Chitin biosynthesis protein CHS5 (NCU07435), Neurospora crassa

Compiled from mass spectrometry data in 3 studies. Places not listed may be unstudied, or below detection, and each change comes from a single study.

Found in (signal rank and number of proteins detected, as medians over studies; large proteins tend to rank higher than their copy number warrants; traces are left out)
  mycelium: rank 1400 of 3600 (1 study)
  cultured cells: rank 1500 of 3200 (2 studies, 1400 to 1600)
  conidia: rank 1600 of 3600 (1 study)